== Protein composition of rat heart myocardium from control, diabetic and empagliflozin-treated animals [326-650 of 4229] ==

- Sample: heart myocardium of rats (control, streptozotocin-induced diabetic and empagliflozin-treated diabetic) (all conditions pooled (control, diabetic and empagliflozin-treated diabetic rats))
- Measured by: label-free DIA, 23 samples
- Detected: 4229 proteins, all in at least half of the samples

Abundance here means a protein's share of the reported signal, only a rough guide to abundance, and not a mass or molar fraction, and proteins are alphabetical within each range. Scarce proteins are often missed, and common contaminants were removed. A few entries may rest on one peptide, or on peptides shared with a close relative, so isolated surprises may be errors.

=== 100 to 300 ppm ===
- A0A0G2JTW9
- A0A0G2K290
- Ablim1 – Actin-binding LIM protein 1 [F1LWK7]
- Acacb – acetyl-CoA carboxylase [O70151]
- Acad9 – Complex I assembly factor ACAD9, mitochondrial [B1WC61]
- Acp1 – Low molecular weight phosphotyrosine protein phosphatase [P41498]
- Acta1 – Actin, alpha skeletal muscle [P68136]
- Adprhl1 – Inactive ADP-ribosyltransferase ARH2 [Q5XIB3]
- Adss1 – Adenylosuccinate synthetase isozyme 1 [M0R629]
- Afg2a – AFG2 AAA ATPase homolog A [A0A0G2K0I1]
- Agl – Glycogen debranching enzyme [D4AEH9]
- Ak3 – GTP:AMP phosphotransferase AK3, mitochondrial [Q6P2A5]
- Akr1b10 – aldose reductase [Q6AY99]
- Akr1b7 – Aldo-keto reductase family 1 member B7 [Q5RJP0]
- Akr1c15 – Aldo-keto reductase family 1 member C15 [D3ZF77]
- Aldh1a1 – Aldehyde dehydrogenase 1A1 [P51647]
- Aldh5a1 – Succinate-semialdehyde dehydrogenase, mitochondrial [P51650]
- Aldh9a1 – 4-trimethylaminobutyraldehyde dehydrogenase [A0A0G2JSI1]
- Anxa11 – Annexin [Q5XI77]
- Anxa2 – Annexin A2 [Q07936]
- Anxa3 – Annexin A3 [P14669]
- Apoe – Apolipoprotein E [P02650]
- Apool – MICOS complex subunit [Q5U1W6]
- Aprt – Adenine phosphoribosyltransferase [P36972]
- Arf3/Arf1 – ADP-ribosylation factor 3 [P61206]
- Asph – Asph protein [Q5U2Q8]
- Atic – Bifunctional purine biosynthesis protein ATIC [O35567]
- Atp5mpl – ATP synthase subunit ATP5MPL, mitochondrial [D3Z9R8]
- Auh – Methylglutaconyl-CoA hydratase, mitochondrial [F1LU71]
- B2RYU0
- B5DF65
- Bag3 – BAG family molecular chaperone regulator 3 [Q156J1]
- Bcat2 – Branched-chain-amino-acid aminotransferase, mitochondrial [O35854]
- Bckdha – 2-oxoisovalerate dehydrogenase subunit alpha, mitochondrial [P11960]
- Bckdhb – 2-oxoisovalerate dehydrogenase subunit beta, mitochondrial [P35738]
- Bzw2 – eIF5-mimic protein 1 [Q9WTT7]
- C1qbp – Complement component 1 Q subcomponent-binding protein, mitochondrial [O35796]
- C3 – Complement C3 [M0RBF1]
- Ca1 – Carbonic anhydrase 1 [B0BNN3]
- Calcoco1 – Calcium-binding and coiled-coil domain-containing protein 1 [Q66HR5]
- Calr – Calreticulin [P18418]
- Capza2 – F-actin-capping protein subunit alpha-2 [Q3T1K5]
- Capzb – F-actin-capping protein subunit beta [Q5XI32]
- Cat – Catalase [P04762]
- Cavin4 – Caveolae-associated protein 4 [B1PRL5]
- Cct3 – T-complex protein 1 subunit gamma [Q6P502]
- Cct8 – T-complex protein 1 subunit theta [D4ACB8]
- Cdh2 – Cadherin-2 [Q9Z1Y3]
- Cfl1 – Cofilin-1 [P45592]
- Cfl2 – Cofilin 2 [M0RC65]
- Cltc – Clathrin heavy chain 1 [P11442]
- Cmbl – Carboxymethylenebutenolidase homolog [Q7TP52]
- Coq6 – Ubiquinone biosynthesis monooxygenase COQ6, mitochondrial [Q68FU7]
- Cox6a1 – Cytochrome c oxidase subunit 6A1, mitochondrial [P10818]
- Cox6a2 – Cytochrome c oxidase subunit 6A2, mitochondrial [P10817]
- Cox7a2l – Cytochrome c oxidase subunit 7A2-like, mitochondrial [B2RYT5]
- Crip2 – Cysteine-rich protein 2 [P36201]
- Ctnnb1 – Catenin beta 1 [A0A0G2JT93]
- Ctsd – Cathepsin D [P24268]
- Cyb5r3 – NADH-cytochrome b5 reductase 3 [P20070]
- D3ZP47
- Dbt – Dihydrolipoamide acetyltransferase component of pyruvate dehydrogenase complex [B2GV15]
- Dcn – Decorin [Q01129]
- Dhrs2 – Dehydrogenase/reductase SDR family member 4 [D3ZEZ3]
- Dpysl2 – Dihydropyrimidinase-related protein 2 [P47942]
- Dsp – Desmoplakin [F1LMV6]
- Echdc2 – Enoyl CoA hydratase domain containing 2 [D3ZIL6]
- Eci3 – Enoyl-CoA delta isomerase 2 [A0A0G2K277]
- Eef1g – Elongation factor 1-gamma [Q68FR6]
- Eef2 – Elongation factor 2 [P05197]
- Eftud2 – 116 kDa U5 small nuclear ribonucleoprotein component [F1LM66]
- Ehd3 – EH domain-containing protein 3 [Q8R491]
- Eif4a2 – Eukaryotic initiation factor 4A-II [Q5RKI1]
- Eif5a – Eukaryotic translation initiation factor 5A-1 [Q3T1J1]
- Esd – S-formylglutathione hydrolase [B0BNE5]
- Fahd1 – Oxaloacetate tautomerase FAHD1, mitochondrial [Q6AYQ8]
- Fahd2a – Oxaloacetate tautomerase Fahd2a, mitochondrial [B2RYW9]
- Fau – Small ribosomal subunit protein eS30 [P62864]
- Fetub – Fetuin-B [Q9QX79]
- Fga – Fibrinogen alpha chain [P06399]
- Fgb – Fibrinogen beta chain [P14480]
- Fhl1 – Four and a half LIM domains protein 1 [Q9WUH4]
- Fth1 – Ferritin [Q66HI5]
- Glo1 – Lactoylglutathione lyase [Q6P7Q4]
- Glud1 – Glutamate dehydrogenase 1, mitochondrial [P10860]
- Gnai2 – Guanine nucleotide-binding protein G(i) subunit alpha-2 [P04897]
- Gpd1 – Glycerol-3-phosphate dehydrogenase [NAD(+)], cytoplasmic [O35077]
- Gpx3 – Glutathione peroxidase 3 [P23764]
- Grpel1 – GrpE protein homolog 1, mitochondrial [P97576]
- Gsta3 – Glutathione S-transferase alpha-3 [P04904]
- Gsta4 – Glutathione S-transferase alpha-4 [P14942]
- Gsto1 – Glutathione S-transferase omega-1 [Q9Z339]
- Gstp1 – Glutathione S-transferase P [P04906]
- Gyg1 – Glycogenin-1 [O08730]
- H1-0 – Histone H1.0 [P43278]
- Hhatl – Hedgehog acyltransferase-like [D4A9P9]
- Hibch – 3-hydroxyisobutyryl-CoA hydrolase, mitochondrial [Q5XIE6]
- Hmgcl – Hydroxymethylglutaryl-CoA lyase, mitochondrial [P97519]
- Hnrnpa2b1 – Heterogeneous nuclear ribonucleoproteins A2/B1 [A7VJC2]
- Hnrnpk – Heterogeneous nuclear ribonucleoprotein K [P61980]
- Hp – Haptoglobin [P06866]
- Hrg – Histidine-rich glycoprotein [Q99PS8]
- Hsd17b4 – Peroxisomal multifunctional enzyme type 2 [P97852]
- Hspa1l – Heat shock 70 kDa protein 1-like [P55063]
- Hspb2 – Heat shock protein beta-2 [O35878]
- Hspb7 – Heat shock protein beta-7 [B5DFG4]
- Hspb8 – Heat shock protein beta-8 [Q9EPX0]
- Hspg2 – Heparan sulfate proteoglycan 2 [F1LTJ5]
- Iars2 – Isoleucine--tRNA ligase, mitochondrial [A0A0G2K261]
- Idh3B – Isocitrate dehydrogenase [NAD] subunit beta, mitochondrial [Q68FX0]
- Ivd – Isovaleryl-CoA dehydrogenase, mitochondrial [P12007]
- Jam3 – Junctional adhesion molecule C [Q68FQ2]
- Jup – Junction plakoglobin [Q6P0K8]
- Kif15 – Kinesin-like protein KIF15 [Q7TSP2]
- Lama2 – Laminin subunit alpha 2 [F1M614]
- Lamb1 – Laminin subunit beta-1 [D3ZQN7]
- Lamc1 – Laminin subunit gamma-1 [F1MAA7]
- Lrpprc – Leucine-rich PPR motif-containing protein, mitochondrial [Q5SGE0]
- M0R776
- Macf1 – Actin cross-linking family 7 [A0A0G2JWA8]
- Macrod1 – ADP-ribose glycohydrolase MACROD1 [Q8K4G6]
- Mccc1 – Methylcrotonoyl-CoA carboxylase subunit alpha, mitochondrial [F1LP30]
- Mgst3 – Microsomal glutathione S-transferase 3 [D4ADS4]
- Mlycd – Malonyl-CoA decarboxylase, mitochondrial [Q920F5]
- Mpc1 – Mitochondrial pyruvate carrier 1 [P63031]
- Mt-nd1 – NADH-ubiquinone oxidoreductase chain 1 [P03889]
- Mt-nd4 – NADH-ubiquinone oxidoreductase chain 4 [P05508]
- Mtx2 – Metaxin 2 [Q5U1Z9]
- ND2 – NADH-ubiquinone oxidoreductase chain 2 [A0A0A1G491]
- Ndufa1 – NADH dehydrogenase [ubiquinone] 1 alpha subcomplex subunit 1 [B4F7B9]
- Ndufa3-ps3 – NADH dehydrogenase [ubiquinone] 1 alpha subcomplex subunit 3 [M0RB63]
- Ndufb1 – NADH dehydrogenase [ubiquinone] 1 beta subcomplex subunit 1 [P0DN35]
- Nebl – Nebulette [A0A0G2JWS2]
- Nid1 – Nidogen 1 [F1LM84]
- Nit2 – Omega-amidase NIT2 [Q497B0]
- P97851 – Titin protein homolog
- Pcca – Propionyl-CoA carboxylase alpha chain, mitochondrial [A0A0G2K401]
- Pdhx – Dihydrolipoamide acetyltransferase component of pyruvate dehydrogenase complex [A0A0G2JZH8]
- Pdia3 – Protein disulfide-isomerase A3 [P11598]
- Pdia6 – Protein disulfide-isomerase A6 [Q63081]
- Pdk1 – [Pyruvate dehydrogenase (acetyl-transferring)] kinase isozyme 1, mitochondrial [Q63065]
- Pdk2 – [Pyruvate dehydrogenase (acetyl-transferring)] kinase isozyme 2, mitochondrial [Q64536]
- Pkp2 – Plakophilin-2 [F1M7L9]
- Plec – Plectin [F7F9U6]
- Plg – Plasminogen [Q01177]
- Plin4 – Perilipin 4 [M0R7S5]
- Ppif – Peptidyl-prolyl cis-trans isomerase F, mitochondrial [P29117]
- Ppp2ca – Serine/threonine-protein phosphatase 2A catalytic subunit alpha isoform [P63331]
- Ppp2r1a – Protein phosphatase 2 scaffold subunit A alpha [Q5XI34]
- Psap – Prosaposin [P10960]
- Psmd8 – 26S proteasome non-ATPase regulatory subunit 8 [F1LMQ3]
- Psme1 – Proteasome activator complex subunit 1 [Q6P9V7]
- Ptges2 – Prostaglandin E synthase 2 [D4AE56]
- Ptgr1 – Prostaglandin reductase 1 [P97584]
- Ptgr2 – Prostaglandin reductase 2 [Q5BK81]
- Q3V5X8
- Q5I0M1
- Q6IMZ5
- Q7TN00 – Cardiac titin N2BA isoform
- Q80XZ2 – EH-myomesin 1
- Rab10 – small monomeric GTPase [Q5RKJ9]
- Rab11b – Ras-related protein Rab-11B [O35509]
- Rab6a – Ras-related protein Rab-6A [Q9WVB1]
- Rac1 – Ras-related C3 botulinum toxin substrate 1 [Q6RUV5]
- Ran – GTP-binding nuclear protein Ran [P62828]
- Rap1b – Ras-related protein Rap-1b [Q62636]
- Rhoc – Ras homolog gene family, member C [B2RYP0]
- Rmdn1 – Regulator of microtubule dynamics protein 1 [Q4G069]
- Rpl12 – Large ribosomal subunit protein uL11 [P23358]
- Rpl18 – Large ribosomal subunit protein eL18 [P12001]
- Rpl23 – Large ribosomal subunit protein uL14 [P62832]
- Rpl7 – Large ribosomal subunit protein uL30 [B0K031]
- Rpl7a – Large ribosomal subunit protein eL8 [P62425]
- Rplp0 – Large ribosomal subunit protein uL10 [P19945]
- Rplp1 – Large ribosomal subunit protein P1 [P19944]
- Rplp2 – Large ribosomal subunit protein P2 [P02401]
- Rps13 – Small ribosomal subunit protein uS15 [P62278]
- Rps14 – Small ribosomal subunit protein uS11 [P13471]
- Rps16 – Small ribosomal subunit protein uS9 [P62250]
- Rps18 – Small ribosomal subunit protein uS13 [P62271]
- Rps25 – Small ribosomal subunit protein eS25 [P62853]
- Rps28 – Small ribosomal subunit protein eS28 [P62859]
- Rps3 – Small ribosomal subunit protein uS3 [P62909]
- Rps4x – Small ribosomal subunit protein eS4 [P62703]
- Rps6 – Small ribosomal subunit protein eS6 [P62755]
- Rps9 – Small ribosomal subunit protein uS4 [P29314]
- Rpsa – Small ribosomal subunit protein uS2 [P38983]
- Ryr2 – Ryanodine receptor 2 [B0LPN4]
- S100a6 – Protein S100-A6 [P05964]
- Sccpdh – Saccharopine dehydrogenase-like oxidoreductase [Q6AY30]
- Scp2 – Sterol carrier protein 2 [P11915]
- Sdhd – Succinate dehydrogenase [ubiquinone] cytochrome b small subunit, mitochondrial [Q6PCT8]
- Selenbp1 – Methanethiol oxidase [Q8VIF7]
- Serpina3k – Serine protease inhibitor A3K [P05545]
- Serpina3l – Serpin family A member 3N [A0A0G2JYK0]
- Serpinc1 – Antithrombin-III [Q5M7T5]
- Sgca – Sarcoglycan, alpha [D3ZDQ9]
- Sgcd – Sarcoglycan, delta [F1LYS7]
- Slc25a20 – Mitochondrial carnitine/acylcarnitine carrier protein [P97521]
- Slc25a31 – ADP/ATP translocase [D3ZB81]
- Smim20 – Small integral membrane protein 20 [C0HLM6]
- Smyd1 – [histone H3]-lysine(4) N-trimethyltransferase [D4A3D2]
- Sorbs1 – Sorbin and SH3 domain containing 1 [F1M8Z8]
- Sptan1 – Spectrin alpha chain, non-erythrocytic 1 [A0A0G2JZ69]
- Sptbn1 – Spectrin beta chain [G3V6S0]
- Src – Proto-oncogene tyrosine-protein kinase Src [Q9WUD9]
- Stbd1 – Starch-binding domain-containing protein 1 [Q5FVN1]
- Tcap – Telethonin [A6HIS0]
- Timm13 – Mitochondrial import inner membrane translocase subunit Tim13 [P62076]
- Timm8a – Mitochondrial import inner membrane translocase subunit Tim8 A [Q9WVA1]
- Tmem109 – Voltage-gated monoatomic cation channel TMEM109 [Q6AYQ4]
- Tmem65 – RGD1563224 protein [A1L1L9]
- Tns1 – Tensin 1 [F1LN42]
- Tomm20 – Mitochondrial import receptor subunit TOM20 homolog [Q62760]
- Trim72 – Tripartite motif-containing protein 72 [A0JPQ4]
- Tst – Thiosulfate sulfurtransferase [P24329]
- Ttr – Transthyretin [P02767]
- Tuba1c – Tubulin alpha-1C chain [Q6AYZ1]
- Tuba3a – Tubulin alpha-3 chain [Q68FR8]
- Txn – Thioredoxin [P11232]
- Ube2n – Ubiquitin-conjugating enzyme E2 N [Q9EQX9]
- Ube2v2 – Ubiquitin-conjugating enzyme E2 variant 2 [Q7M767]
- Ugp2 – UTP--glucose-1-phosphate uridylyltransferase [Q4V8I9]
- Vapa – Vesicle-associated membrane protein-associated protein A [Q9Z270]
- Wdr1 – WD repeat-containing protein 1 [Q5RKI0]
- Yipf4 – Protein YIPF4 [Q5M7T4]
- Ywhag – 14-3-3 protein gamma [P61983]
- Ywhah – 14-3-3 protein eta [P68511]

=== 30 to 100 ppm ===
- Acad8 – Acyl-CoA dehydrogenase family, member 8 [M0RDK9]
- Aco1 – Cytoplasmic aconitate hydratase [G3V6S2]
- Adipoq – 30 kDa adipocyte complement-related protein [Q8K3R4]
- Afg3l2 – AFG3 like matrix AAA peptidase subunit 2 [F1LN92]
- Ahcy – Adenosylhomocysteinase [P10760]
- Ak4 – Adenylate kinase 4, mitochondrial [Q9WUS0]
- Akap9 – A-kinase anchoring protein 9 [A0A0G2K548]
- Aldh4a1 – Multifunctional fusion protein [B4F768]
- Aldh7a1 – Alpha-aminoadipic semialdehyde dehydrogenase [Q64057]
- Ap3m2 – AP-3 complex subunit mu-2 [P53678]
- Apoa4 – Apolipoprotein A-IV [P02651]
- Aqp1 – Aquaporin-1 [P29975]
- B2GUZ6
- Bdh1 – D-beta-hydroxybutyrate dehydrogenase, mitochondrial [P29147]
- Bgn – Biglycan [P47853]
- Calm1/Calm2/Calm3 – Calmodulin-1 [P0DP29]
- Canx – Calnexin [P35565]
- Cdh13 – Cadherin-13 [Q8R490]
- Coq3 – Ubiquinone biosynthesis O-methyltransferase, mitochondrial [Q63159]
- Cox7a1 – Calpain, small subunit 1 [M0R5K3]
- Cp – Ceruloplasmin [A0A0G2K9I6]
- Crp – C-reactive protein [P48199]
- Dag1 – Dystroglycan 1 [F1M8K0]
- Dmd – Dystrophin [P11530]
- Dnm1l – Dynamin-1-like protein [O35303]
- Dnpep – Aspartyl aminopeptidase [Q4V8H5]
- Eef1d – Elongation factor 1-delta [Q68FR9]
- Ehd1 – EH domain-containing protein 1 [Q641Z6]
- Fabp5 – Fatty acid-binding protein 5 [P55053]
- Fis1 – Mitochondrial fission 1 protein [P84817]
- Fkbp3 – peptidylprolyl isomerase [G3V6L9]
- Gda – Guanine deaminase [Q9JKB7]
- Gdi1 – Rab GDP dissociation inhibitor alpha [P50398]
- Gdi2 – Rab GDP dissociation inhibitor beta [P50399]
- Gmpr – GMP reductase [F1LRV6]
- Gnb2 – Guanine nucleotide-binding protein G(I)/G(S)/G(T) subunit beta-2 [P54313]
- Gys1 – Glycogen [starch] synthase, muscle [A2RRU1]
- Herc4 – Probable E3 ubiquitin-protein ligase HERC4 [Q5PQN1]
- Hk2 – Hexokinase-2 [P27881]
- Hspa4 – Heat shock 70 kDa protein 4 [O88600]
- Igh-6 – Igh-6 protein [Q569B3]
- Ilk – Scaffold protein ILK [Q99J82]
- Itga7 – Integrin alpha-7 [Q63258]
- Itgb1 – Integrin beta-1 [P49134]
- Klhl41 – Kelch-like protein 41 [Q9ER30]
- LOC134480898 – Glyceraldehyde-3-phosphate dehydrogenase [A0A0G2K7M1]
- Lypla1 – Acyl-protein thioesterase 1 [P70470]
- Map4 – Microtubule-associated protein [A0A0G2JW88]
- Mccc2 – Methylcrotonoyl-CoA carboxylase beta chain, mitochondrial [Q5XIT9]
- Mcpt1 – Mast cell protease 1 [P09650]
- Me3 – Malic enzyme [F1M5N4]
- Mug5 – Murinoglobulin 1 like 1 [A0A0G2K926]
- Mylk3 – Myosin light chain kinase 3 [E9PT87]
- Naca – Nascent polypeptide associated complex subunit alpha [M0R9L0]
- Obscn – Obscurin, cytoskeletal calmodulin and titin-interacting RhoGEF [A0A0G2JUP3]
- Ogn – Mimecan [D3ZVB7]
- Opa1 – Dynamin-like GTPase OPA1, mitochondrial [Q2TA68]
- P4hb – Protein disulfide-isomerase [P04785]
- Pcbp2 – Poly(rC) binding protein 2 [Q6AYU2]
- Pcmt1 – Protein-L-isoaspartate(D-aspartate) O-methyltransferase [P22062]
- Pgls – 6-phosphogluconolactonase [P85971]
- Ppa2 – inorganic diphosphatase [D4A830]
- Ppp1cc – Serine/threonine-protein phosphatase PP1-gamma catalytic subunit [P63088]
- Prkar1a – cAMP-dependent protein kinase type I-alpha regulatory subunit [P09456]
- Psma1 – Proteasome subunit alpha type-1 [P18420]
- Psma7 – Proteasome subunit alpha type [A0A0G2K0W9]
- Ptgr3 – 15-oxoprostaglandin 13-reductase [D4A264]
- Q6TXE7 – Growth hormone-regulated TBC protein 1
- Rpl10a – Large ribosomal subunit protein uL1 [P62907]
- Rpl13 – Large ribosomal subunit protein eL13 [P41123]
- Rpl23a – Large ribosomal subunit protein uL23 [P62752]
- Rpl31 – Large ribosomal subunit protein eL31 [P62902]
- Rpl6 – Large ribosomal subunit protein eL6 [P21533]
- Rpl8 – Large ribosomal subunit protein uL2 [P62919]
- Rps19 – Small ribosomal subunit protein eS19 [P17074]
- Rps2 – Small ribosomal subunit protein uS5 [P27952]
- Rps20 – Small ribosomal subunit protein uS10 [P60868]
- Rras – Ras-related protein R-Ras [D3Z8L7]
- Rsu1 – Ras suppressor protein 1 [D4A8F2]
- Rtn4 – Reticulon-4 [Q9JK11]
- Sgcg – Gamma-sarcoglycan [Q5XID6]
- Sh3bgr – SH3 domain binding glutamate-rich protein [D3ZU20]
- Slc2a4 – Solute carrier family 2, facilitated glucose transporter member 4 [P19357]
- Slc4a1 – Band 3 anion transport protein [P23562]
- Snta1 – Alpha-1-syntrophin [B5DFL0]
- Sspn – Sarcospan [D4ABT9]
- St13 – Hsc70-interacting protein [P50503]
- Stip1 – Stress-induced-phosphoprotein 1 [O35814]
- Tagln2 – Transgelin-2 [Q5XFX0]
- Timm10 – Mitochondrial import inner membrane translocase subunit Tim10 [P62074]
- Timm8b – Mitochondrial import inner membrane translocase subunit Tim8 B [P62078]
- Timm9 – Mitochondrial import inner membrane translocase subunit Tim9 [Q9WV97]
- Uba1 – Ubiquitin-like modifier-activating enzyme 1 [Q5U300]
- Vwa8 – von Willebrand factor A domain-containing protein 8 [A0A0G2K3W1]
- Ywhaz – 14-3-3 protein zeta/delta [P63102]
- Zbed5 – Zinc finger BED-type containing 5 [D3ZTR5]
- Znf692 – Zinc finger protein 692 [F6WEQ6]